Title: PGM2 – Probable 2,3-bisphosphoglycerate-independent phosphoglycerate mutase 2 in Arabidopsis thaliana

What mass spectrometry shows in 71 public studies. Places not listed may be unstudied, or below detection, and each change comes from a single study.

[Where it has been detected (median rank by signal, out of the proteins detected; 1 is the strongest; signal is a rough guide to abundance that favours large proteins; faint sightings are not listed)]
  cell suspension culture; rank 62 of 4800 (1 study)
  leaf epidermis (Arabidopsis thaliana with Fusarium graminearum); rank 170 of 3600 (1 study)
  cultured cells; rank 240 of 3500 (3 studies, 150 to 340)
  mature pollen; rank 270 of 3700 (1 study)
  leaf epidermis; rank 280 of 3700 (1 study)
  root; rank 400 of 5700 (6 studies, 140 to 680)
  seedling; rank 370 of 3800 (19 studies, middle half 170 to 460)
  shoot; rank 420 of 4400 (5 studies, 240 to 1000)
  embryo; rank 320 of 1900 (1 study)
  seedling (Arabidopsis thaliana with Actinacidiphila cocklensis); rank 410 of 2400 (1 study)
  rosette; rank 470 of 2500 (5 studies, 240 to 660)
  seedling (Arabidopsis thaliana with Actinacidiphila bryophytorum); rank 470 of 2400 (1 study)
  whole plant; rank 710 of 4600 (5 studies, 210 to 1900)
  leaf; rank 580 of 2300 (16 studies, middle half 470 to 710)
  dry seed; rank 640 of 2800 (1 study)
  seed; rank 520 of 1400 (3 studies, 300 to 550)
  leaf trichomes; rank 530 of 940 (1 study)

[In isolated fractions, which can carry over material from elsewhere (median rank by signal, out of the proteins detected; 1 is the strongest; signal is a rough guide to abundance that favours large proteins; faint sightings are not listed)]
  cotyledon, soluble fraction; rank 41 of 1800 (1 study)
  hypocotyl, cytosol; rank 71 of 2900 (1 study)
  cell suspension culture, soluble fraction; rank 110 of 6000 (1 study)
  leaf, ammonium sulfate fraction; rank 64 of 1300 (1 study)
  leaf apoplast, apoplastic fluid; rank 190 of 1800 (1 study)
  leaf apoplast, apoplastic fluid (Arabidopsis thaliana with Albugo candida); rank 240 of 2000 (1 study)
  leaf apoplast, apoplastic fluid (Arabidopsis thaliana with Albugo laibachii); rank 260 of 2000 (1 study)
  seed, monosomes; rank 560 of 6300 (1 study)
  cultured cells, clathrin-coated vesicles; rank 580 of 3400 (1 study)
  seed, polysomes; rank 840 of 5300 (1 study)

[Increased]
  simultaneous copper and iron deficiency vs control, in rosette leaves of hydroponically grown Arabidopsis thaliana Col-0 plants: 1.7x (n=4)
  G. diazotrophicus PAL5 volatiles (21 days) vs no volatiles, in roots of Arabidopsis thaliana seedlings: 4x (n=3)
  Cvi-0 vs Col-0, imbibed seeds, polysomal fraction, in seeds of Arabidopsis thaliana accession Cvi-0 vs seeds of Arabidopsis thaliana accession Col-0: 2x (n=3)
  gun1-101 clpc1 double mutant (20 days) vs wild type (11 days), in seedlings of Arabidopsis thaliana Col-0: 1.9x (n=3)
  var1-1 mutant vs wild type, under cold stress at 12 °C, in whole Arabidopsis thaliana plants: 2.2x (n=3)

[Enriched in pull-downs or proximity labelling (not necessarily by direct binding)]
  mRACE pull-down of MTF-labelled mitochondria vs wild-type negative control, seedlings, in mRACE affinity purifications from seedlings of Arabidopsis thaliana: 3.3x (n=4)
  GAPCP1-GFP pull-down vs GFP alone, in anti-GFP pull-downs of granule-enriched lysate from Arabidopsis thaliana seedlings grown in liquid culture at room temperature: 2.6x (n=4)

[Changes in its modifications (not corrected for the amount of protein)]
  K195 ubiquitination (K-ε-GG) (Q9M9K1): dexamethasone (10 µM, 6 h, VND7 induction) vs mock, in VND7-VP16-GR line, in 10-day-old Arabidopsis thaliana seedlings: 1.7x lower (n=4)
  K410 ubiquitination (K-ε-GG) (Q9M9K1): dexamethasone (10 µM, 6 h, VND7 induction) vs mock, in VND7-VP16-GR line, in 10-day-old Arabidopsis thaliana seedlings: quantified only in VND7 mock (n=4)